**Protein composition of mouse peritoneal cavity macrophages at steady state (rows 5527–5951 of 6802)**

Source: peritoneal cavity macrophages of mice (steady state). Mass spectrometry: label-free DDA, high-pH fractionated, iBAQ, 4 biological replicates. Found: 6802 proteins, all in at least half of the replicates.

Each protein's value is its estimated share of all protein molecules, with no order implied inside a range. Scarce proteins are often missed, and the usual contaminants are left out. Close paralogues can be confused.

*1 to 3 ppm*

| gene | protein |
| --- | --- |
| Aar2 | Protein AAR2 homolog |
| Abca3 | Phospholipid-transporting ATPase ABCA3 |
| Abca7 | ATP-binding cassette sub-family A member 7 |
| Abcd4 | Lysosomal cobalamin transporter ABCD4 |
| Abcg1 | ATP-binding cassette sub-family G member 1 |
| Acad12 | Acyl-Coenzyme A dehydrogenase family, member 12 |
| Acap3 | Arf-GAP with coiled-coil, ANK repeat and PH domain-containing protein |
| Acd | Adrenocortical dysplasia protein |
| Actr6 | Actin-related protein 6 |
| Adat1 | tRNA-specific adenosine deaminase 1 |
| Aebp1 | Adipocyte enhancer-binding protein 1 |
| Alg1 | Chitobiosyldiphosphodolichol beta-mannosyltransferase |
| Ankib1 | Ankyrin repeat and IBR domain-containing protein 1 |
| Ankrd27 | Ankyrin repeat domain-containing protein 27 |
| Ankrd46 | Ankyrin repeat domain-containing protein 46 |
| Ano8 | Anoctamin-8 |
| Aoah | Acyloxyacyl hydrolase |
| Ap4b1 | AP-4 complex subunit beta-1 |
| Ap5b1 | AP-5 complex subunit beta-1 |
| Arhgap31 | Rho GTPase-activating protein 31 |
| Arhgef11 | Rho guanine nucleotide exchange factor 11 |
| Arl2bp | ADP-ribosylation factor-like protein 2-binding protein |
| Atad2 | ATPase family AAA domain-containing protein 2 |
| Atp11b | Phospholipid-transporting ATPase IF |
| Atp13a3 | Polyamine-transporting ATPase 13A3 |
| Atp7a | Copper-transporting ATPase 1 |
| Atxn1l | Ataxin-1-like |
| Axl | Tyrosine-protein kinase receptor UFO |
| Bag4 | BAG family molecular chaperone regulator 4 |
| Banp | Protein BANP |
| Bfar | Bifunctional apoptosis regulator |
| Bicra | BRD4-interacting chromatin-remodeling complex-associated protein |
| Bltp1 | Bridge-like lipid transfer protein family member 1 |
| Bltp3b | Bridge-like lipid transfer protein family member 3B |
| Bpgm | Bisphosphoglycerate mutase |
| Bpnt2 | Golgi-resident adenosine 3',5'-bisphosphate 3'-phosphatase |
| Bptf | Bromodomain PHD finger transcription factor |
| Braf | Serine/threonine-protein kinase B-raf |
| Brd7 | Bromodomain-containing protein 7 |
| Brms1l | Breast cancer metastasis-suppressor 1-like protein |
| C1galt1c1 | C1GALT1-specific chaperone 1 |
| C9orf72 | Guanine nucleotide exchange factor C9orf72 homolog |
| Calcoco1 | Calcium-binding and coiled-coil domain-containing protein 1 |
| Camkk1 | Calcium/calmodulin-dependent protein kinase kinase 1 |
| Casc3 | Protein CASC3 |
| Casp9 | Caspase-9 |
| Cavin2 | Caveolae-associated protein 2 |
| Cbll1 | E3 ubiquitin-protein ligase Hakai |
| Ccdc117 | Coiled-coil domain-containing protein 117 |
| Ccnt1 | Cyclin-T1 |
| Cd177 | CD177 antigen |
| Cd33 | Myeloid cell surface antigen CD33 |
| Cd79a | B-cell antigen receptor complex-associated protein alpha chain |
| Cd79b | B-cell antigen receptor complex-associated protein beta chain |
| Cfap36 | Cilia- and flagella-associated protein 36 |
| Cfap418 | Cilia- and flagella-associated protein 418 |
| Champ1 | Chromosome alignment-maintaining phosphoprotein 1 |
| Chd1l | Chromodomain-helicase-DNA-binding protein 1-like |
| Chuk | Inhibitor of nuclear factor kappa-B kinase subunit alpha |
| Cic | Protein capicua homolog |
| Clcn3 | H(+)/Cl(-) exchange transporter 3 |
| Clec4e | C-type lectin domain family 4 member E |
| Clock | Circadian locomoter output cycles protein kaput |
| Cnn3 | Calponin-3 |
| Coch | Cochlin |
| Col2a1 | Collagen alpha-1(II) chain |
| Cop1 | E3 ubiquitin-protein ligase COP1 |
| Crybg3 | Beta/gamma crystallin domain-containing protein 3 |
| Dbr1 | Lariat debranching enzyme |
| Dcp2 | m7GpppN-mRNA hydrolase |
| Ddx50 | ATP-dependent RNA helicase DDX50 |
| Ddx51 | ATP-dependent RNA helicase DDX51 |
| Dennd2d | DENN domain-containing protein 2D |
| Dgkg | Diacylglycerol kinase gamma |
| Dhrs11 | Dehydrogenase/reductase SDR family member 11 |
| Dmxl1 | DmX-like protein 1 |
| Dnajc16 | DnaJ homolog subfamily C member 16 |
| Dnajc17 | DnaJ homolog subfamily C member 17 |
| Dstyk | Dual serine/threonine and tyrosine protein kinase |
| Dusp6 | Dual specificity protein phosphatase 6 |
| Edem3 | ER degradation-enhancing alpha-mannosidase-like protein 3 |
| Eef2kmt | Protein-lysine N-methyltransferase EEF2KMT |
| Efhc1 | EF-hand domain-containing protein 1 |
| Ehd2 | EH domain-containing protein 2 |
| Ehmt1 | Histone-lysine N-methyltransferase EHMT1 |
| Eif4enif1 | Eukaryotic translation initiation factor 4E transporter |
| Elp5 | Elongator complex protein 5 |
| Elp6 | Elongator complex protein 6 |
| Emb | Embigin |
| Enpp1 | Ectonucleotide pyrophosphatase/phosphodiesterase family member 1 |
| Entpd5 | Ectonucleoside triphosphate diphosphohydrolase 5 |
| Erich1 | Glutamate rich 1 |
| Ess2 | Splicing factor ESS-2 homolog |
| F2 | Prothrombin |
| Fam43a | Protein FAM43A |
| Fam76a | Protein FAM76A |
| Fars2 | Phenylalanine--tRNA ligase, mitochondrial |
| Fastkd2 | FAST kinase domain-containing protein 2, mitochondrial |
| Fbxo28 | F-box only protein 28 |
| Fbxo38 | F-box only protein 38 |
| Fgd2 | FYVE, RhoGEF and PH domain-containing protein 2 |
| Fhit | Bis(5'-adenosyl)-triphosphatase |
| Fig4 | Polyphosphoinositide phosphatase |
| Fkbp9 | Peptidyl-prolyl cis-trans isomerase FKBP9 |
| Foxo3 | Forkhead box protein O3 |
| Foxred1 | FAD-dependent oxidoreductase domain-containing protein 1 |
| Gatb | Glutamyl-tRNA(Gln) amidotransferase subunit B, mitochondrial |
| Gbgt1 | Globoside alpha-1,3-N-acetylgalactosaminyltransferase 1 |
| Gcfc2 | Intron Large complex component GCFC2 |
| Gimap9 | GTPase IMAP family member 9 |
| Glb1l | Beta-galactosidase-1-like protein |
| Gmeb2 | Glucocorticoid modulatory element-binding protein 2 |
| Gna12 | Guanine nucleotide-binding protein subunit alpha-12 |
| Gne | Bifunctional UDP-N-acetylglucosamine 2-epimerase/N-acetylmannosamine kinase |
| Gnl3l | Guanine nucleotide-binding protein-like 3-like protein |
| Golga1 | Golgin subfamily A member 1 |
| Gorab | RAB6-interacting golgin |
| Gpn2 | GPN-loop GTPase 2 |
| Gpr180 | Integral membrane protein GPR180 |
| Gtf2h4 | General transcription factor IIH subunit 4 |
| Haus5 | HAUS augmin-like complex subunit 5 |
| Hcfc2 | Host cell factor 2 |
| Hdac6 | Protein deacetylase HDAC6 |
| Heca | Hdc homolog, cell cycle regulator |
| Hmbox1 | Homeobox-containing protein 1 |
| Hps1 | BLOC-3 complex member HPS1 |
| Hps4 | BLOC-3 complex member HPS4 |
| Hus1 | Checkpoint protein HUS1 |
| Ift20 | Intraflagellar transport protein 20 homolog |
| Il18 | Interleukin-18 |
| Il18bp | Interleukin-18-binding protein |
| Ints10 | Integrator complex subunit 10 |
| Ints2 | Integrator complex subunit 2 |
| Irf4 | Interferon regulatory factor 4 |
| Itga5 | Integrin alpha-5 |
| Itga9 | Integrin alpha-9 |
| Kctd21 | BTB/POZ domain-containing protein KCTD21 |
| Kdm5a | Lysine-specific demethylase 5A |
| Kif1c | Kinesin-like protein KIF1C |
| Kif7 | Kinesin-like protein KIF7 |
| Klf3 | Krueppel-like factor 3 |
| Klf4 | Krueppel-like factor 4 |
| Klhl36 | Kelch-like protein 36 |
| Krit1 | Krev interaction trapped protein 1 |
| Krt8 | Keratin, type II cytoskeletal 8 |
| Kti12 | Protein KTI12 homolog |
| Lacc1 | Purine nucleoside phosphorylase LACC1 |
| Laptm5 | Lysosomal-associated transmembrane protein 5 |
| Leng8 | Leukocyte receptor cluster member 8 homolog |
| Lig1 | DNA ligase 1 |
| Lipo1 | Lipase |
| Lrrc41 | Leucine-rich repeat-containing protein 41 |
| Lyst | Lysosomal-trafficking regulator |
| Maged1 | Melanoma-associated antigen D1 |
| Man1c1 | alpha-1,2-Mannosidase |
| Map3k11 | Mitogen-activated protein kinase kinase kinase 11 |
| Map3k15 | Mitogen-activated protein kinase kinase kinase 15 |
| Map3k6 | Mitogen-activated protein kinase kinase kinase 6 |
| Map4k4 | Mitogen-activated protein kinase kinase kinase kinase 4 |
| Map4k5 | Mitogen-activated protein kinase kinase kinase kinase 5 |
| Marf1 | Meiosis regulator and mRNA stability factor 1 |
| Mark3 | MAP/microtubule affinity-regulating kinase 3 |
| Mars2 | Methionine--tRNA ligase, mitochondrial |
| Maskbp3 | Multiple ankyrin repeats single KH domain binding protein 3 |
| Mblac1 | Metallo-beta-lactamase domain-containing protein 1 |
| Mcm3ap | Germinal-center associated nuclear protein |
| Med1 | Mediator of RNA polymerase II transcription subunit 1 |
| Med14 | Mediator of RNA polymerase II transcription subunit 14 |
| Med16 | Mediator of RNA polymerase II transcription subunit 16 |
| Med23 | Mediator of RNA polymerase II transcription subunit 23 |
| Med24 | Mediator of RNA polymerase II transcription subunit 24 |
| Med25 | Mediator of RNA polymerase II transcription subunit 25 |
| Mgrn1 | E3 ubiquitin-protein ligase MGRN1 |
| Mib1 | E3 ubiquitin-protein ligase MIB1 |
| Minpp1 | Multiple inositol polyphosphate phosphatase 1 |
| Mkln1 | Muskelin |
| Mon1a | Vacuolar fusion protein MON1 homolog A |
| Mpg | DNA-3-methyladenine glycosylase |
| Mprip | Myosin phosphatase Rho-interacting protein |
| Mrpl17 | Large ribosomal subunit protein bL17m |
| Mrpl32 | Large ribosomal subunit protein bL32m |
| Mtcp1 | Protein p13 MTCP-1 |
| Mtg2 | Mitochondrial ribosome-associated GTPase 2 |
| Mtmr14 | Phosphatidylinositol-3,5-bisphosphate 3-phosphatase MTMR14 |
| Mvb12b | Multivesicular body subunit 12B |
| Myo7a | Unconventional myosin-VIIa |
| Myo9a | Unconventional myosin-IXa |
| N4bp1 | NEDD4-binding protein 1 |
| Naa80 | N-alpha-acetyltransferase 80 |
| Nab1 | NGFI-A-binding protein 1 |
| Naip5/Naip7/Naip6 | Baculoviral IAP repeat-containing protein 1e |
| Nav1 | Neuron navigator 1 |
| Ndor1 | NADPH-dependent diflavin oxidoreductase 1 |
| Ndrg1 | Protein NDRG1 |
| Ndufaf5 | Arginine-hydroxylase NDUFAF5, mitochondrial |
| Nlrp3 | NACHT, LRR and PYD domains-containing protein 3 |
| Nmd3 | 60S ribosomal export protein NMD3 |
| Nod1 | Nucleotide-binding oligomerization domain-containing protein 1 |
| Nol10 | Nucleolar protein 10 |
| Nol9 | Polynucleotide 5'-hydroxyl-kinase NOL9 |
| Nr1h3 | Oxysterols receptor LXR-alpha |
| Nsd3 | Histone-lysine N-methyltransferase NSD3 |
| Nsmce1 | Non-structural maintenance of chromosomes element 1 homolog |
| Nsmce3 | Non-structural maintenance of chromosomes element 3 homolog |
| Nsrp1 | Nuclear speckle splicing regulatory protein 1 |
| Nsun4 | 5-cytosine rRNA methyltransferase NSUN4 |
| Nsun5 | 28S rRNA (cytosine-C(5))-methyltransferase |
| Ntan1 | Protein N-terminal asparagine amidohydrolase |
| Nthl1 | Endonuclease III-like protein 1 |
| Nudt7 | Peroxisomal coenzyme A diphosphatase NUDT7 |
| Nup42 | Nucleoporin NUP42 |
| Nxpe5 | Neurexophilin and PC-esterase domain family, member 5 |
| Oasl1 | 2'-5'-oligoadenylate synthase-like protein 1 |
| Ogg1 | N-glycosylase/DNA lyase |
| Oma1 | Metalloendopeptidase OMA1, mitochondrial |
| Optn | Optineurin |
| P3h1 | Prolyl 3-hydroxylase 1 |
| P4ha2 | Prolyl 4-hydroxylase subunit alpha-2 |
| Padi2 | Protein-arginine deiminase type-2 |
| Pan2 | PAN2-PAN3 deadenylation complex catalytic subunit Pan2 |
| Pcf11 | Pre-mRNA cleavage complex 2 protein Pcf11 |
| Pcm1 | Pericentriolar material 1 protein |
| Pdf | Peptide deformylase, mitochondrial |
| Phf10 | PHD finger protein 10 |
| Phf14 | PHD finger protein 14 |
| Phf3 | PHD finger protein 3 |
| Pigw | Glucosaminyl-phosphatidylinositol-acyltransferase PIGW |
| Plcb2 | 1-phosphatidylinositol 4,5-bisphosphate phosphodiesterase beta-2 |
| Plcb4 | Phosphoinositide phospholipase C |
| Plscr1 | Phospholipid scramblase 1 |
| Plxna1 | Plexin-A1 |
| Pmvk | Phosphomevalonate kinase |
| Polr1a | DNA-directed RNA polymerase I subunit RPA1 |
| Polr3f | DNA-directed RNA polymerase III subunit RPC6 |
| Ppp2r5b | Serine/threonine-protein phosphatase 2A 56 kDa regulatory subunit beta isoform |
| Prkci | Protein kinase C iota type |
| Prkd2 | Serine/threonine-protein kinase D2 |
| Pyroxd2 | Pyridine nucleotide-disulfide oxidoreductase domain-containing protein 2 |
| Q9CR55 | UPF0547 protein C16orf87 homolog |
| R3hdm1 | R3H domain containing 1 |
| Rab34 | Ras-related protein Rab-34 |
| Rab37 | Ras-related protein Rab-37 |
| Rabepk | Rab9 effector protein with kelch motifs |
| Raph1 | Ras association (RalGDS/AF-6) and pleckstrin homology domains 1 |
| Rbm33 | RNA-binding protein 33 |
| Rbp4 | Retinol-binding protein 4 |
| Rcc1l | RCC1-like G exchanging factor-like protein |
| Recql | ATP-dependent DNA helicase Q1 |
| Reep4 | Receptor expression-enhancing protein 4 |
| Rffl | E3 ubiquitin-protein ligase rififylin |
| Rgl3 | Ral guanine nucleotide dissociation stimulator-like 3 |
| Rgp1 | RAB6A-GEF complex partner protein 2 |
| Rhbdf2 | Inactive rhomboid protein 2 |
| Rilpl1 | RILP-like protein 1 |
| Rmdn2 | Regulator of microtubule dynamics protein 2 |
| Rnf169 | E3 ubiquitin-protein ligase RNF169 |
| Rrp36 | Ribosomal RNA processing protein 36 homolog |
| Rsbn1 | Lysine-specific demethylase 9 |
| Sbf2 | Myotubularin-related protein 13 |
| Scarb1 | Scavenger receptor class B member 1 |
| Scarf1 | Scavenger receptor class F member 1 |
| Sdsl | Serine dehydratase-like |
| Senp1 | Sentrin-specific protease 1 |
| Serinc1 | Serine incorporator 1 |
| Sestd1 | SEC14 domain and spectrin repeat-containing protein 1 |
| Setd1a | Histone-lysine N-methyltransferase SETD1A |
| Sfxn5 | Sideroflexin-5 |
| Sgf29 | SAGA-associated factor 29 |
| Siglec12 | Sialic acid-binding Ig-like lectin 12 |
| Sin3b | Paired amphipathic helix protein Sin3b |
| Slc15a3 | Solute carrier family 15 member 3 |
| Slc26a11 | Sodium-independent sulfate anion transporter |
| Slc26a2 | Sulfate transporter |
| Slc36a1 | Proton-coupled amino acid transporter 1 |
| Slc38a10 | Solute carrier family 38 member 10 |
| Slc38a9 | Neutral amino acid transporter 9 |
| Slc39a10 | Zinc transporter ZIP10 |
| Smarcal1 | SWI/SNF-related matrix-associated actin-dependent regulator of chromatin subfamily A-like protein 1 |
| Smc6 | Structural maintenance of chromosomes protein 6 |
| Smg1 | Serine/threonine-protein kinase SMG1 |
| Snupn | Snurportin-1 |
| Snx13 | Sorting nexin-13 |
| Snx14 | Sorting nexin-14 |
| Sos2 | Son of sevenless homolog 2 |
| Spata6 | Spermatogenesis-associated protein 6 |
| Specc1 | Cytospin-B |
| Specc1l | Cytospin-A |
| Spg11 | Spatacsin |
| Spout1 | 28S rRNA (uridine-N(3))-methyltransferase |
| Spryd3 | SPRY domain containing 3 |
| Supt20h | Transcription factor SPT20 homolog |
| Tada2b | Transcriptional adaptor 2B |
| Taf10 | Transcription initiation factor TFIID subunit 10 |
| Tank | TRAF family member-associated NF-kappa-B activator |
| Taok2 | Serine/threonine-protein kinase TAO2 |
| Tcp11l1 | T-complex protein 11-like protein 1 |
| Tfdp1 | Transcription factor Dp-1 |
| Tgoln1/Tgoln2 | Trans-Golgi network integral membrane protein 1 |
| Thbs4 | Thrombospondin-4 |
| Thnsl1 | Threonine synthase-like 1 |
| Tlr4 | Toll-like receptor 4 |
| Tmc6 | Transmembrane channel-like protein 6 |
| Tmc8 | Transmembrane channel-like protein 8 |
| Tmed8 | Protein TMED8 |
| Tmem129 | E3 ubiquitin-protein ligase TM129 |
| Tmem259 | Membralin |
| Tmem51 | Transmembrane protein 51 |
| Tmem59 | Transmembrane protein 59 |
| Tmf1 | TATA element modulatory factor |
| Traf2 | TNF receptor-associated factor 2 |
| Trim46 | Tripartite motif-containing protein 46 |
| Trit1 | tRNA dimethylallyltransferase |
| Trmu | Mitochondrial tRNA-specific 2-thiouridylase 1 |
| Tsen2 | tRNA-splicing endonuclease subunit Sen2 |
| Tsen54 | tRNA-splicing endonuclease subunit Sen54 |
| Tti1 | TELO2-interacting protein 1 homolog |
| Ttpal | Alpha-tocopherol transfer protein-like |
| Ube3b | Ubiquitin-protein ligase E3B |
| Ubr7 | Putative E3 ubiquitin-protein ligase UBR7 |
| Uhrf2 | E3 ubiquitin-protein ligase UHRF2 |
| Usp48 | Ubiquitin carboxyl-terminal hydrolase 48 |
| Utp20 | Small subunit processome component 20 homolog |
| Vav2 | Guanine nucleotide exchange factor VAV2 |
| Vezf1 | Vascular endothelial zinc finger 1 |
| Vma12 | Vacuolar ATPase assembly protein VMA12 |
| Wdr20 | WD repeat-containing protein 20 |
| Wdsub1 | WD repeat, SAM and U-box domain-containing protein 1 |
| Wipi1 | WD repeat domain phosphoinositide-interacting protein 1 |
| Xpc | DNA repair protein complementing XP-C cells homolog |
| Xxylt1 | Xyloside xylosyltransferase 1 |
| Yeats4 | YEATS domain-containing protein 4 |
| Yipf6 | Protein YIPF6 |
| Ythdc1 | YTH domain-containing protein 1 |
| Zbtb45 | Zinc finger and BTB domain-containing protein 45 |
| Zc3h13 | Zinc finger CCCH domain-containing protein 13 |
| Zc3h7b | Zinc finger CCCH type containing 7B |
| Zcrb1 | Zinc finger CCHC-type and RNA-binding motif-containing protein 1 |
| Zdhhc17 | Palmitoyltransferase ZDHHC17 |
| Zfand3 | AN1-type zinc finger protein 3 |
| Zfand5 | AN1-type zinc finger protein 5 |
| Zftraf1 | Zinc finger TRAF-type-containing protein 1 |
| Zfx | Zinc finger X-chromosomal protein |
| Zfyve26 | Zinc finger FYVE domain-containing protein 26 |
| Znf148 | Zinc finger protein 148 |
| Znrd2 | Protein ZNRD2 |

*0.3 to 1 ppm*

| gene name | protein name |
| --- | --- |
| Abl1 | Tyrosine-protein kinase ABL1 |
| Atg2a | Autophagy-related protein 2 homolog A |
| Cd80 | T-lymphocyte activation antigen CD80 |
| Cep41 | Centrosomal protein of 41 kDa |
| Clk3 | Dual specificity protein kinase CLK3 |
| Clk4/Clk1 | Dual specificity protein kinase CLK4 |
| Cnot4 | CCR4-NOT transcription complex subunit 4 |
| Cog8 | Conserved oligomeric Golgi complex subunit 8 |
| Col1a1 | Collagen alpha-1(I) chain |
| Coq8b | Atypical kinase COQ8B, mitochondrial |
| Cpeb4 | Cytoplasmic polyadenylation element-binding protein 4 |
| Crebbp | Histone lysine acetyltransferase CREBBP |
| Ctif | CBP80/20-dependent translation initiation factor |
| D2hgdh | D-2-hydroxyglutarate dehydrogenase, mitochondrial |
| Ddx59 | Probable ATP-dependent RNA helicase DDX59 |
| Dnmt3a | DNA (cytosine-5)-methyltransferase 3A |
| Dse | Dermatan-sulfate epimerase |
| Emsy | BRCA2-interacting transcriptional repressor EMSY |
| Epc1 | Enhancer of polycomb homolog 1 |
| Ext2 | Exostosin-2 |
| Ezh1 | Histone-lysine N-methyltransferase EZH1 |
| Fbxo45 | F-box/SPRY domain-containing protein 1 |
| Fhip1b | FHF complex subunit HOOK-interacting protein 1B |
| Garre1 | Granule associated Rac and RHOG effector 1 |
| Haao | 3-hydroxyanthranilate 3,4-dioxygenase |
| Ifit1 | Antiviral innate immune response effector IFIT1 |
| Igkv9-120 | Immunoglobulin kappa chain variable 9-120 |
| Il1rap | Interleukin-1 receptor accessory protein |
| Ints14 | Integrator complex subunit 14 |
| Kdm6a | Lysine-specific demethylase 6A |
| L2hgdh | L-2-hydroxyglutarate dehydrogenase, mitochondrial |
| Ldlr | Low-density lipoprotein receptor |
| LRWD1 | Leucine-rich repeat and WD repeat-containing protein 1 |
| Matk | Megakaryocyte-associated tyrosine-protein kinase |
| Mdn1 | Midasin |
| Mrm3 | rRNA methyltransferase 3, mitochondrial |
| Mtmr10 | Myotubularin-related protein 10 |
| Ncoa1 | Nuclear receptor coactivator 1 |
| Ncoa6 | Nuclear receptor coactivator 6 |
| Nme7 | Nucleoside diphosphate kinase homolog 7 |
| Nt5dc3 | 5'-nucleotidase domain-containing protein 3 |
| Otulinl | Inactive ubiquitin thioesterase OTULINL |
| Pcmtd1 | Protein-L-isoaspartate O-methyltransferase domain-containing protein 1 |
| Pigg | Phosphatidylinositol glycan anchor biosynthesis, class G |
| Pign | GPI ethanolamine phosphate transferase 1 |
| Pkp1 | Plakophilin-1 |
| Pld2 | Phospholipase D2 |
| Plekhm2 | Pleckstrin homology domain-containing family M member 2 |
| Polr1b | DNA-directed RNA polymerase I subunit RPA2 |
| Polr3d | DNA-directed RNA polymerase III subunit RPC4 |
| Ppp1r9a | Protein phosphatase 1, regulatory subunit 9A |
| Rb1cc1 | RB1-inducible coiled-coil protein 1 |
| Rbm12b2 | RNA-binding protein 12B-B |
| Reps2 | RalBP1-associated Eps domain-containing protein 2 |
| Rnf149 | E3 ubiquitin-protein ligase RNF149 |
| Rpap1 | RNA polymerase II-associated protein 1 |
| Scaf1 | Splicing factor, arginine/serine-rich 19 |
| Scrn2 | Secernin-2 |
| Slc2a8 | Solute carrier family 2, facilitated glucose transporter member 8 |
| Slc4a2 | Anion exchange protein 2 |
| Smc2 | Structural maintenance of chromosomes protein 2 |
| Snx29 | Sorting nexin-29 |
| St8sia6 | Alpha-2,8-sialyltransferase 8F |
| Stk39 | STE20/SPS1-related proline-alanine-rich protein kinase |
| Tjp2 | Tight junction protein 2 |
| Top2a | DNA topoisomerase 2-alpha |
| Tpcn1 | Two pore calcium channel protein 1 |
| Trim3 | Tripartite motif-containing protein 3 |
| Trio | Triple functional domain protein |
| Tsc1 | Hamartin |
| Tti2 | TELO2-interacting protein 2 |
| Tut4 | Terminal uridylyltransferase 4 |
| Ubn2 | Ubinuclein-2 |
| Ulk3 | Serine/threonine-protein kinase ULK3 |
| Uxt | Protein UXT |
| Wdr89 | WD repeat-containing protein 89 |
| Znf143 | Zinc finger protein 143 |
| Znf652 | Zinc finger protein 652 |
| Znrf2 | E3 ubiquitin-protein ligase ZNRF2 |
| Zswim8 | Zinc finger SWIM domain-containing protein 8 |